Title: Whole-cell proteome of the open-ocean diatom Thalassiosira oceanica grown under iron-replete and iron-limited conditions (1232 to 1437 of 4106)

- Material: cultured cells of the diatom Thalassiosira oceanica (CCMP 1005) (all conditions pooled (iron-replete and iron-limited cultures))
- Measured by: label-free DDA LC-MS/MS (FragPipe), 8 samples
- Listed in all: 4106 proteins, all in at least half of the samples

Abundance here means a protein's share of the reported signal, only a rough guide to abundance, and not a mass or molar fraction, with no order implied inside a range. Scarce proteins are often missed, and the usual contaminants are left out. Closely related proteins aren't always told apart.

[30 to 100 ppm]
gene	protein
petD	Cytochrome b6-f complex subunit 4
psaC	Photosystem I iron-sulfur center
rps18	30S ribosomal protein S18, chloroplastic
THAOC_00045	Uncharacterized protein
THAOC_00080	Cytochrome P450
THAOC_00151	ABC transporter domain-containing protein
THAOC_00528	Uncharacterized protein
THAOC_00774	RNA helicase
THAOC_01032	Uncharacterized protein
THAOC_01330	methionine synthase
THAOC_01460	PPIase cyclophilin-type domain-containing protein
THAOC_01486	Lon N-terminal domain-containing protein
THAOC_01604	Uncharacterized protein
THAOC_01772	phenylalanine--tRNA ligase
THAOC_01808	Cadherin_4 domain-containing protein
THAOC_02157	Longin domain-containing protein
THAOC_02371	Transmembrane 9 superfamily member
THAOC_02375	PsbP domain-containing protein
THAOC_02446	Protein phosphatase
THAOC_02478	1-acyl-sn-glycerol-3-phosphate acyltransferase
THAOC_02645	GOST seven transmembrane domain-containing protein
THAOC_02779	ABC transporter domain-containing protein
THAOC_02800	NAD(P)-binding protein
THAOC_02905	Uncharacterized protein
THAOC_03030	methenyltetrahydrofolate cyclohydrolase
THAOC_03136	ABC transmembrane type-1 domain-containing protein
THAOC_03437	Dpy-30 motif protein
THAOC_03470	Eukaryotic translation initiation factor 3 subunit L
THAOC_03724	AAA+ ATPase domain-containing protein
THAOC_03745	Uncharacterized protein
THAOC_03808	UDP-glucuronate decarboxylase
THAOC_03871	Obg-like ATPase 1
THAOC_03981	t-SNARE coiled-coil homology domain-containing protein
THAOC_04411	Uncharacterized protein
THAOC_04481	Eukaryotic translation initiation factor 4E
THAOC_04624	S-formylglutathione hydrolase
THAOC_04730	Abortive infection protein
THAOC_04919	MFS domain-containing protein
THAOC_04956	RCC1-like domain-containing protein
THAOC_05363	DEP domain-containing protein
THAOC_05368	Uncharacterized protein
THAOC_05482	Chalcone_isomerase domain-containing protein
THAOC_05554	GMP synthase (glutamine-hydrolyzing)
THAOC_06119	WHEP-TRS domain-containing protein
THAOC_06218	TIP120 domain-containing protein
THAOC_06442	beta-ketoacyl-[acyl-carrier-protein] synthase I
THAOC_06653	Uncharacterized protein
THAOC_06710	MHD domain-containing protein
THAOC_06755	Aminoglycoside phosphotransferase domain-containing protein
THAOC_06813	GOLD domain-containing protein
THAOC_06880	ATP-dependent RNA helicase
THAOC_06939	Acyl-coenzyme A oxidase
THAOC_07124	Helicase ATP-binding domain-containing protein
THAOC_08613	Uncharacterized protein
THAOC_08657	CCR4-NOT transcription complex subunit 11
THAOC_09007	Uroporphyrinogen decarboxylase
THAOC_09818	Uncharacterized protein
THAOC_09846	PX domain-containing protein
THAOC_10025	SHOCT domain-containing protein
THAOC_10038	AP-4 complex subunit epsilon-1 C-terminal domain-containing protein
THAOC_10163	DUF3523 domain-containing protein
THAOC_10401	Phosphoglucomutase (alpha-D-glucose-1,6-bisphosphate-dependent)
THAOC_10418	Uncharacterized protein
THAOC_10458	Importin N-terminal domain-containing protein
THAOC_10485	Nudix hydrolase domain-containing protein
THAOC_10937	HMA domain-containing protein
THAOC_11333	cysteine desulfurase
THAOC_11485	Ribosomal protein S14
THAOC_11643	SAP domain-containing protein
THAOC_11915	PPM-type phosphatase domain-containing protein
THAOC_11920	Serine/threonine protein phosphatase 2A regulatory subunit
THAOC_12135	Mitochondrial import inner membrane translocase subunit Tim21
THAOC_12451	Uncharacterized protein
THAOC_12722	Uncharacterized protein
THAOC_13218	SPRY domain-containing protein
THAOC_13494	Peptidase S1 domain-containing protein
THAOC_13502	Uncharacterized protein
THAOC_13759	Cytochrome b-c1 complex subunit 8
THAOC_13994	Copper transporter
THAOC_14019	Homoserine dehydrogenase
THAOC_14109	Plastid light harvesting protein
THAOC_14269	RGS domain-containing protein
THAOC_14425	C-type lectin domain-containing protein
THAOC_14538	Serine protease
THAOC_14848	Thioredoxin domain-containing protein
THAOC_15401	Alanine--tRNA ligase
THAOC_15445	DNA-directed RNA polymerase RBP11-like dimerisation domain-containing protein
THAOC_15467	Phosphotyrosine protein phosphatase I domain-containing protein
THAOC_15581	Calcium/calmodulin-dependent protein kinase II association-domain domain-containing protein
THAOC_15731	WD_REPEATS_REGION domain-containing protein
THAOC_15816	Protein kinase domain-containing protein
THAOC_15831	Prefoldin subunit 6
THAOC_15925	Heme O synthase
THAOC_15991	Fe2OG dioxygenase domain-containing protein
THAOC_16250	proline--tRNA ligase
THAOC_16262	Tubulin domain-containing protein
THAOC_16307	Uncharacterized protein
THAOC_16559	Uncharacterized protein
THAOC_16665	SET domain-containing protein
THAOC_17005	Choline transporter-like protein
THAOC_17044	Chromate transporter
THAOC_17166	DUF2061 domain-containing protein
THAOC_17183	26S proteasome regulatory subunit RPN2 C-terminal domain-containing protein
THAOC_17196	Uncharacterized protein
THAOC_18299	beta-ketoacyl-[acyl-carrier-protein] synthase I
THAOC_18578	CobW C-terminal domain-containing protein
THAOC_18681	Uncharacterized protein
THAOC_18919	Thioredoxin domain-containing protein
THAOC_19215	Protein CASP
THAOC_19276	DUF4079 domain-containing protein
THAOC_19792	Cytochrome b5 heme-binding domain-containing protein
THAOC_19860	DUF6824 domain-containing protein
THAOC_20103	NADH:ubiquinone oxidoreductase-like 20kDa subunit domain-containing protein
THAOC_20336	Arf-GAP domain-containing protein
THAOC_20369	Clp R domain-containing protein
THAOC_20612	Uncharacterized protein
THAOC_20835	Tyrosine--tRNA ligase
THAOC_20987	Enoyl reductase (ER) domain-containing protein
THAOC_21236	AAA domain-containing protein
THAOC_21287	Arf-GAP domain-containing protein
THAOC_21296	Replication factor A protein 3
THAOC_21490	K Homology domain-containing protein
THAOC_21798	Ion transport domain-containing protein
THAOC_21892	Translation initiation factor IF2/IF5 domain-containing protein
THAOC_22103	Lycopene beta-cyclase
THAOC_22118	J domain-containing protein
THAOC_22259	Uncharacterized protein
THAOC_22491	t-SNARE coiled-coil homology domain-containing protein
THAOC_22554	Transmembrane protein
THAOC_22568	poly(A)-specific ribonuclease
THAOC_23204	histidine--tRNA ligase
THAOC_23279	Lumazine-binding domain-containing protein
THAOC_23536	Tail specific protease domain-containing protein
THAOC_23811	RCK N-terminal domain-containing protein
THAOC_24110	NADH dehydrogenase [ubiquinone] iron-sulfur protein 4, mitochondrial
THAOC_24139	CCHC-type domain-containing protein
THAOC_24302	J domain-containing protein
THAOC_24303	Methyl-accepting transducer domain-containing protein
THAOC_24517	MI domain-containing protein
THAOC_24553	Uncharacterized protein
THAOC_24884	C-type lectin domain-containing protein
THAOC_25272	Transmembrane protein
THAOC_25510	Plant heme peroxidase family profile domain-containing protein
THAOC_25940	ABC1 atypical kinase-like domain-containing protein
THAOC_26501	PS II complex 12 kDa extrinsic protein
THAOC_27831	RxLR effector protein
THAOC_28024	NAD(P)-binding protein
THAOC_28453	Uncharacterized protein
THAOC_29768	phosphoribosylformylglycinamidine synthase
THAOC_29823	SET domain-containing protein
THAOC_29824	GH18 domain-containing protein
THAOC_29864	Uncharacterized protein
THAOC_30329	FAD-binding FR-type domain-containing protein
THAOC_30831	Uncharacterized protein
THAOC_30885	Uncharacterized protein
THAOC_31031	Glutathione peroxidase
THAOC_31281	VDE lipocalin domain-containing protein
THAOC_31289	Uncharacterized protein
THAOC_31495	Chlorophyll a-b binding protein, chloroplastic
THAOC_31658	PBPe domain-containing protein
THAOC_31736	UVR domain-containing protein
THAOC_31782	HA domain-containing protein
THAOC_32017	Nuclear segregation protein Bfr1
THAOC_32126	Uncharacterized protein
THAOC_32289	Plastid lipid-associated protein/fibrillin conserved domain-containing protein
THAOC_32293	Phosphate/phosphite/phosphonate ABC transporter substrate-binding protein
THAOC_32775	NADH dehydrogenase [ubiquinone] flavoprotein 2, mitochondrial
THAOC_32784	Protein kinase domain-containing protein
THAOC_33477	Carboxypeptidase Taq
THAOC_33582	Molybdate-anion transporter
THAOC_33686	Uncharacterized protein
THAOC_33687	Adaptor protein ClpS core domain-containing protein
THAOC_33764	Sulfotransferase domain-containing protein
THAOC_34050	Translation elongation factor KOW-like domain-containing protein
THAOC_34086	Uncharacterized protein
THAOC_34315	arginine--tRNA ligase
THAOC_34341	GpcrRhopsn4 domain-containing protein
THAOC_34557	Uncharacterized protein
THAOC_34705	AP2/ERF domain-containing protein
THAOC_34923	Uncharacterized protein
THAOC_34952	FAS1 domain-containing protein
THAOC_34996	PDZ domain-containing protein
THAOC_35079	HSF-type DNA-binding domain-containing protein
THAOC_35148	NADH:ubiquinone oxidoreductase intermediate-associated protein 30 domain-containing protein
THAOC_35199	Clp R domain-containing protein
THAOC_35567	IBB domain-containing protein
THAOC_35589	Uncharacterized protein
THAOC_35608	Uncharacterized protein
THAOC_35723	Uncharacterized protein
THAOC_35734	26S proteasome non-ATPase regulatory subunit 1/RPN2 N-terminal domain-containing protein
THAOC_35783	Acetyl-CoA carboxylase
THAOC_35961	Inositol-1-monophosphatase
THAOC_36256	Inosine-5'-monophosphate dehydrogenase
THAOC_36409	Thioredoxin domain-containing protein
THAOC_36413	Choline transporter-like protein
THAOC_36420	EF-hand domain-containing protein
THAOC_36432	PITH domain-containing protein
THAOC_36458	STI1 domain-containing protein
THAOC_36559	NADPH--hemoprotein reductase
THAOC_37124	Malic enzyme
THAOC_37244	Ubiquitin-like domain-containing protein
THAOC_37256	Uncharacterized protein
THAOC_37584	ABC1 atypical kinase-like domain-containing protein
THAOC_37675	W2 domain-containing protein
THAOC_37760	Cullin family profile domain-containing protein
THAOC_37891	Uncharacterized protein